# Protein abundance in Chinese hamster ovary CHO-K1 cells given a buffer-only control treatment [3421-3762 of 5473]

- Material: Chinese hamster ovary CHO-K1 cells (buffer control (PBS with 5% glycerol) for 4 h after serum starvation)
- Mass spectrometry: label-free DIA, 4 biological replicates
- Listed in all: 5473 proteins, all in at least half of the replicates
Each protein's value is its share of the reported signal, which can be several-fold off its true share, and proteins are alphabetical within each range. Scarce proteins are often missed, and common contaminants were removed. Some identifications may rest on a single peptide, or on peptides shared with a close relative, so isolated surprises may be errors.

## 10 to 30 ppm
Symbol	Protein name
Aar2	Protein AAR2 homolog
Abhd17b	Alpha/beta hydrolase domain-containing protein 17B
Acd	Adrenocortical dysplasia protein homolog isoform X2
Adat3	Adenosine deaminase tRNA specific 3
Anapc10	Anaphase-promoting complex subunit 10
Anapc16	Anaphase-promoting complex subunit 16
Anapc7	Anaphase-promoting complex subunit 7
Ankmy2	Ankyrin repeat and MYND domain containing 2
Arhgap31	Cdc42 GTPase-activating protein
Aspscr1	Tether containing UBX domain for GLUT4
Asxl2	ASXL transcriptional regulator 2
Atg2b	Autophagy related 2B
Atg9a	Autophagy-related protein 9
Atpaf1	ATP synthase mitochondrial F1 complex assembly factor 1
Bag4	BAG family molecular chaperone regulator 4
Bcap31	B-cell receptor-associated protein
Bcl10	B-cell lymphoma/leukemia 10
Bet1	BET1 homolog
Bet1l	BET1-like protein
Bsdc1	BSD domain containing 1
C1qtnf5	C1q and tumor necrosis factor related protein 5
C6H19orf48	Friend virus susceptibility protein 1
Ccdc86	Coiled-coil domain-containing protein 86
Cetn3	Centrin-3
Chek1	Serine/threonine-protein kinase Chk1
Chtop	Chromatin target of PRMT1
Cog6	Conserved oligomeric Golgi complex subunit 6
Cul7	Cullin-7
CUNH12orf43	Protein CUSTOS
CUNH19orf25	Putative UPF0449 protein C19orf25 like protein
Cwc15	Spliceosome-associated protein CWC15 homolog
Dcaf7	DDB1 and CUL4 associated factor 7
Dkk3	Dickkopf WNT signaling pathway inhibitor 3
Dtd2	D-aminoacyl-tRNA deacylase
Eif4g3	Eukaryotic translation initiation factor 4 gamma 3
Elp4	Elongator complex protein 4
Epm2aip1	EPM2A-interacting protein 1
Extl2	Exostosin-like 2
Fadd	FAS-associated death domain protein
Fahd1	Oxaloacetate tautomerase FAHD1, mitochondrial
Farp1	FERM, ARHGEF and pleckstrin domain-containing protein 1
Fhl2	Four and a half LIM domains 2
Fut8	Alpha-(1,6)-fucosyltransferase
Gch1	GTP cyclohydrolase 1
Ggct	gamma-glutamylcyclotransferase
Gjb3	Gap junction protein
Glmp	Glycosylated lysosomal membrane protein
Gorab	RAB6-interacting golgin
Gpatch8	G patch domain containing 8
Gpn3	GPN-loop GTPase 3
H671_1g3026	polynucleotide adenylyltransferase
H671_4g12145	SAFB-like transcription modulator
H671_5g13732	Transcription factor IIIB 90 kDa subunit
H671_5g15034	guanidinoacetate N-methyltransferase
Hexa	Beta-hexosaminidase
Hibch	3-hydroxyisobutyryl-CoA hydrolase
I79_000077	Mitochondrial amidoxime reducing component 2
I79_000090	palmitoyl-protein hydrolase
I79_000223	N-acetylgalactosamine-6-sulfatase
I79_000475	Inter-alpha-trypsin inhibitor heavy chain H4
I79_000686	Ubiquitin-conjugating enzyme E2 J1
I79_000704	Protein WWC2
I79_000810	Nucleolar pre-ribosomal-associated protein 1
I79_000849	Coiled-coil domain-containing protein 50
I79_000853	Interleukin-1 receptor accessory protein
I79_000879	TBC1 domain family member 2B
I79_000934	5'(3')-deoxyribonucleotidase, cytosolic type
I79_001015	Low-density lipoprotein receptor-related protein 8
I79_001141	Choline transporter-like protein
I79_001319	Protein FAM8A1
I79_001404	Myeloid leukemia factor 2
I79_001568	Thyroid adenoma-associated protein-like
I79_001667	F-box/LRR-repeat protein 18
I79_001750	Transient receptor potential cation channel subfamily V member 2
I79_001903	Origin recognition complex subunit 1
I79_002028	Huntingtin protein
I79_002051	Protein cappuccino
I79_002212	Protein slowmo-like 2
I79_002438	PKHD domain-containing transmembrane protein C17orf101-like
I79_002461	Protein FAM133B
I79_002511	NEDD9-interacting protein with calponin-likey and LIM domains
I79_002549	Ethanolaminephosphotransferase 1
I79_002655	L-methionine (R)-S-oxide reductase
I79_002959	Target of EGR1 protein 1
I79_003071	Serine/threonine-protein kinase PRP4 homolog
I79_003137	Protein FAM40B
I79_003616	Nucleolar protein 7
I79_003805	Vam6/Vps39-like protein
I79_003860	CLIP-associating protein 1
I79_003861	CLIP-associating protein 1
I79_003959	Tripartite motif-containing protein 25
I79_004066	Vesicle transport through interaction with t-SNAREs-like 1B
I79_004189	Phosphatase and actin regulator 4
I79_004280	Actin-related protein 2/3 complex subunit 3
I79_004318	DNA repair protein RAD50
I79_004381	Mannosyltransferase
I79_004483	Interferon-inducible protein
I79_004564	Regulation of nuclear pre-mRNA domain-containing protein 2
I79_004707	Inverted formin-2
I79_004715	Protein KIAA0284
I79_004838	Pleckstrin-likey-like domain family A member 3
I79_005151	BRISC and BRCA1-A complex member 1
I79_005159	Paired amphipathic helix protein Sin3b
I79_005529	Band 4.1-like protein 5
I79_005750	Mitochondrial import inner membrane translocase subunit
I79_005786	Serine palmitoyltransferase 2
I79_005787	Serine palmitoyltransferase 2
I79_005886	Ferredoxin-2, mitochondrial
I79_006045	Leucine-rich repeat-containing protein 20
I79_006116	Monoacylglycerol lipase ABHD12
I79_006788	Brefeldin A-inhibited guanine nucleotide-exchange protein 2
I79_007256	Putative methyltransferase NSUN5
I79_007354	HECT-type E3 ubiquitin transferase
I79_007438	Follistatin-related protein 1
I79_007610	Eukaryotic translation initiation factor 2D
I79_007678	NEDD8 ultimate buster 1
I79_007961	Zinc finger protein 598
I79_008009	Disintegrin and metalloproteinase domain-containing protein 15
I79_008140	DNA polymerase epsilon catalytic subunit
I79_008205	NADH dehydrogenase [ubiquinone] 1 alpha subcomplex subunit 11
I79_008329	Uncharacterized protein C19orf43-like
I79_008747	Pre-mRNA-splicing factor SLU7
I79_009023	CDC45-related protein
I79_009208	WD repeat-containing protein 18
I79_009402	RNA polymerase I-specific transcription initiation factor RRN3
I79_009403	Adrenal ferredoxin
I79_009596	G patch domain-containing protein 4
I79_009680	STE20-related kinase adapter protein alpha
I79_009810	Citrate lyase subunit beta-like protein, mitochondrial
I79_009866	MRG-binding protein
I79_009867	Opioid growth factor receptor
I79_009898	Uridine-cytidine kinase-like 1
I79_009921	Exocyst complex component Sec8
I79_009936	Protein MTO1 homolog, mitochondrial
I79_010042	RNA-binding protein 27
I79_010442	Cell death regulator Aven
I79_010492	Ubiquitin carboxyl-terminal hydrolase 48
I79_010577	Ras-related protein Rab-12
I79_010622	Leucine-rich repeat-containing protein 1
I79_010633	Mothers against decapentaplegic homolog
I79_010710	Peripheral-type benzodiazepine receptor-associated protein 1
I79_010769	non-specific serine/threonine protein kinase
I79_010773	Protein Smaug-like 2
I79_010949	UPF0465 protein C5orf33-like
I79_011222	Cold shock domain-containing protein E1
I79_011445	Rho guanine nucleotide exchange factor 5
I79_011508	protein-tyrosine-phosphatase
I79_011731	non-specific serine/threonine protein kinase
I79_012070	palmitoyl-protein hydrolase
I79_012098	AFG3-like protein 2
I79_012175	Zinc finger E-box-binding homeobox 1
I79_012178	Protein tyrosine phosphatase type IVA 1
I79_012261	GRIP1-associated protein 1
I79_012456	Runt-related transcription factor 1
I79_012493	AP-3 complex subunit sigma-1
I79_012537	Protein bicaudal D-like 2
I79_012541	non-specific serine/threonine protein kinase
I79_012578	RUN and FYVE domain-containing protein 1
I79_012660	Vasodilator-stimulated phosphoprotein
I79_012764	Ras GTPase-activating protein 1
I79_012818	Glycine cleavage system H protein, mitochondrial
I79_012967	YTH domain-containing family protein
I79_013064	Protein Shroom4
I79_013420	Embryonal Fyn-associated substrate
I79_013477	Bromodomain adjacent to zinc finger domain protein 2A
I79_013500	SWI/SNF complex subunit SMARCC2
I79_013525	Biogenesis of lysosome-related organelles complex 1 subunit 1
I79_013984	Large ribosomal subunit protein uL15m
I79_014333	Tripartite motif-containing protein 47
I79_014563	Iron-sulfur clusters transporter ABCB7, mitochondrial
I79_014666	HEAT repeat-containing protein 2
I79_014788	Syntaxin-binding protein 1
I79_014807	Calcium-binding and coiled-coil domain-containing protein 1
I79_014828	separase
I79_014859	Trimethyllysine dioxygenase, mitochondrial
I79_014954	Autophagy-related protein 7
I79_015169	Ras GTPase-activating protein nGAP
I79_015216	Multiple inositol polyphosphate phosphatase 1
I79_015389	Integral membrane protein GPR177
I79_015477	Neuropathy target esterase
I79_015497	Exostosin-2
I79_015557	Transmembrane emp24 domain-containing protein 2
I79_015559	Translation initiation factor eIF-2B subunit alpha
I79_015603	Gelsolin
I79_015811	Collagen type IV alpha-3-binding protein
I79_016018	Transformation/transcription domain-associated protein
I79_016026	Pleckstrin-likey domain-containing family A member 5
I79_016237	Protein YIPF3
I79_016920	Rho guanine nucleotide exchange factor 1
I79_017070	Tumor suppressor candidate 3
I79_017087	TBC1 domain family member 10A
I79_017113	TBC1 domain family member 8B
I79_017118	MORC family CW-type zinc finger protein 4
I79_017141	BMP-2-inducible protein kinase
I79_017181	Zinc finger protein 639
I79_017236	ubiquitinyl hydrolase 1
I79_017321	Telomerase protein component 1
I79_017432	Smoothelin
I79_017756	Myotubularin-related protein 5
I79_017820	Segment polarity protein dishevelled-like DVL-3
I79_017848	CCR4-NOT transcription complex subunit 3
I79_017861	Solute carrier family 12 member 2
I79_017901	Serine/threonine-protein phosphatase 4 regulatory subunit 3A
I79_017951	Platelet-activating factor acetylhydrolase
I79_018104	GINS complex subunit 2
I79_018138	Suppression of tumorigenicity 5
I79_018191	45 kDa calcium-binding protein
I79_018198	tRNA pseudouridine synthase
I79_018526	ADP-ribosylation factor-like protein 6-interacting protein 4
I79_018597	Dual specificity protein phosphatase 8
I79_018644	Short transient receptor potential channel 3
I79_018828	ATP synthase subunit g, mitochondrial
I79_018956	Putative ATP-dependent RNA helicase DDX52
I79_019013	Selenoprotein N
I79_019035	Zinc finger protein 385A
I79_019239	Kinesin-like protein
I79_019297	Proline-rich AKT1 substrate 1
I79_019365	[Pyruvate dehydrogenase [acetyl-transferring]]-phosphatase 2, mitochondrial
I79_019411	Histone-lysine N-methyltransferase SETD1A
I79_019573	Conserved oligomeric Golgi complex subunit 5
I79_019580	Sec1 family domain-containing protein 2
I79_020391	mRNA export factor GLE1
I79_020441	Dol-P-Glc:Glc(2)Man(9)GlcNAc(2)-PP-Dol alpha-1,2-glucosyltransferase
I79_020508	Protein NDRG1
I79_020929	Glutamate-rich WD repeat-containing protein 1
I79_020985	ubiquitinyl hydrolase 1
I79_021004	Putative ATP-dependent RNA helicase DDX20
I79_021116	Ribosome-recycling factor, mitochondrial
I79_021196	Vacuolar protein sorting-associated protein 37B
I79_021241	Nucleoporin 50 kDa
I79_021262	WD repeat-containing protein 47
I79_021490	Rho GTPase-activating protein 5
I79_021500	ubiquitinyl hydrolase 1
I79_021637	Vacuolar protein sorting-associated protein 13A
I79_021725	Ribosomal RNA-processing protein 8
I79_021745	Ubiquitin carboxyl-terminal hydrolase 46
I79_021829	Box C/D snoRNA protein 1
I79_021880	MICOS complex subunit
I79_022022	Mediator of RNA polymerase II transcription subunit 23
I79_022164	Guided entry of tail-anchored proteins factor 1
I79_022384	Mitochondrial tRNA-specific 2-thiouridylase 1
I79_022513	UPF0528 protein FAM172A
I79_022714	Anaphase-promoting complex subunit 2
I79_022811	Zinc transporter 9
I79_023037	Protein CTLA-2-beta
I79_023195	Putative GTP-binding protein Parf
I79_023266	Fumarylacetoacetase
I79_023295	Eukaryotic elongation factor 2 kinase
I79_023350	Elongation factor 1-alpha 1
I79_023387	Neugrin
I79_023417	Formin-binding protein 1-like
I79_023513	Phosphomannomutase
I79_023556	CCR4-NOT transcription complex subunit 6-like
I79_023807	DnaJ-like subfamily B member 14
I79_023811	Beta-arrestin-1
I79_023941	28S rRNA (uridine-N(3))-methyltransferase
I79_023944	Protein zer-1-like
I79_024070	Heparan sulfate 2-O-sulfotransferase 1
I79_024231	Lipoamide acyltransferase component of branched-chain alpha-keto acid dehydrogenase complex, mitochondrial
I79_024259	Heat shock protein HSP 90-beta
I79_024624	proton-translocating NAD(P)(+) transhydrogenase
I79_024830	Breast cancer anti-estrogen resistance protein 3
I79_025076	Synembryn
I79_025103	DCN1-like protein
I79_025136	Mitogen-activated protein kinase kinase kinase kinase 5
I79_025189	Protein NDRG1
I79_025226	Thioredoxin, mitochondrial
I79_025248	protein phosphatase methylesterase-1
I79_025694	Derlin-1
I79_025967	ATP citrate synthase
I79_026034	Zinc finger and BTB domain-containing protein 43
I79_026037	WASH complex subunit 5
Id3	DNA-binding protein inhibitor ID-3
Il6st	Interleukin 6 signal transducer
Ints14	Integrator complex subunit 14
Itpa	Inosine triphosphate pyrophosphatase
Kdsr	3-dehydrosphinganine reductase
kin17	DNA/RNA-binding protein KIN17
LDLR	Low-density lipoprotein receptor
Limd1	LIM domain-containing protein 1
Llph	Protein LLP homolog
LOC100751590	Ubiquinol-cytochrome-c reductase complex assembly factor 3
LOC100755704	Thioredoxin-like protein
LOC100759281	Cytochrome c oxidase subunit 7A2-like, mitochondrial
LOC100764354	Protein tyrosine phosphatase type IVA 1
Lrrc8a	Leucine rich repeat containing 8A VRAC subunit A
Mcfd2	Multiple coagulation factor deficiency 2
MED16	Mediator of RNA polymerase II transcription subunit 16
Mis12	Protein MIS12 homolog
Mrpl14	Large ribosomal subunit protein uL14m
Mrps17	28S ribosomal protein S17
Mtres1	Mitochondrial transcription rescue factor 1
Mvd	Diphosphomevalonate decarboxylase
Nacc1	Nucleus accumbens-associated protein 1
NADH4	NADH-ubiquinone oxidoreductase chain 4
Ndufa6	NADH dehydrogenase [ubiquinone] 1 alpha subcomplex subunit 6
Nhp2	H/ACA ribonucleoprotein complex subunit 2
Nmnat1	Nicotinamide-nucleotide adenylyltransferase
Nnmt	Nicotinamide N-methyltransferase
Nol12	Nucleolar protein 12
Nol8	Nucleolar protein 8
Nqo1	NAD(P)H dehydrogenase [quinone] 1
Nqo2	N-ribosyldihydronicotinamide quinone reductase 2
Nr2c2	Nuclear receptor subfamily 2 group C member 2
Nrf1	Nuclear respiratory factor 1
Otulin	OTU deubiquitinase with linear linkage specificity
Pdk2	Protein-serine/threonine kinase
Pex16	Peroxisomal membrane protein PEX16
Pfkfb3	6-phosphofructo-2-kinase/fructose-2, 6-biphosphatase 3
Plscr3	Phospholipid scramblase
Pmvk	Phosphomevalonate kinase
Ppil2	RING-type E3 ubiquitin transferase
Prkacb	cAMP-dependent protein kinase catalytic subunit beta
Prkd3	Serine/threonine-protein kinase
Psmc3ip	Homologous-pairing protein 2 homolog
Qrsl1	Glutamyl-tRNA(Gln) amidotransferase subunit A, mitochondrial
Rad17	Cell cycle checkpoint protein RAD17
Raf1	RAF proto-oncogene serine/threonine-protein kinase
Rbbp6	E3 ubiquitin-protein ligase RBBP6 isoform X4
Rex1bd	Required for excision 1-B domain containing
Rps6kb2	Ribosomal protein S6 kinase beta-2
Sacs	Sacsin
Smarcd1	SWI/SNF-related matrix-associated actin-dependent regulator of chromatin subfamily D member 1
Stx4	Syntaxin 4A (placental)
Tbpl1	TATA box-binding protein-like 1
Tdp1	Tyrosyl-DNA phosphodiesterase 1
Telo2	Telomere length regulation protein TEL2 homolog
Top3b	DNA topoisomerase
Tpk1	Thiamine pyrophosphokinase
Trafd1	TRAF-type zinc finger domain-containing protein 1
Trappc4	Trafficking protein particle complex subunit
Trim26	Tripartite motif-containing protein 26
Trmt61a	tRNA (adenine(58)-N(1))-methyltransferase catalytic subunit TRMT61A
Ufsp2	Ufm1-specific protease 2
Urb2	URB2 ribosome biogenesis 2 homolog (S. cerevisiae)
Usp8	ubiquitinyl hydrolase 1
Vps37c	Vacuolar protein sorting 37C
Wbp2	WW domain-binding protein 2
Wfs1	Wolframin
XRCC4	DNA repair protein XRCC4
Xylb	Xylulose kinase
Zhx2	Zinc fingers and homeoboxes 2